CTHT_0013430, Probable endonuclease LCL3 in Chaetomium thermophilum [G0S1F7]

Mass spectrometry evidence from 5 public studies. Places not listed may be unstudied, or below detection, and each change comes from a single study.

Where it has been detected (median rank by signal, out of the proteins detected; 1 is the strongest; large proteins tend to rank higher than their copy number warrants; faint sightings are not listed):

• mycelium	#85 of 3700 (1 study)
• cultured cells	#470 of 5000 (1 study)

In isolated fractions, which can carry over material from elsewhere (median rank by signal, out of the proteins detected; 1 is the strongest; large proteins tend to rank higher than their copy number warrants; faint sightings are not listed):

• cultured cells, high-molecular-weight SEC fractions	#430 of 3000 (1 study)

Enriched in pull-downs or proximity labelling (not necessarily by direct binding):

• Naa15 pull-down vs untagged wild-type control, in IgG-Sepharose TAP pull-outs from mycelium of Chaetomium thermophilum: 3.7x (n=3)
• SND3-TwinStrep/CCDC47-FLAG pull-down vs wild-type control pull-down, both in the ribosome-pellet fraction, in ribosome-pellet fraction of anti-FLAG pull-downs from Chaetomium thermophilum membranes: 2x (n=4)